Title: FA 20:3;O

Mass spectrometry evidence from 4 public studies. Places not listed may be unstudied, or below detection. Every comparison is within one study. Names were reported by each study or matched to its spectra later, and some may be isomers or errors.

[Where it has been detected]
* whole body (Haemonchus contortus) — 1 study
* brain (Mesocricetus auratus) — 1 study
* epididymal adipose tissue (Mus musculus) — 1 study
* blood serum (Rattus norvegicus) — 1 study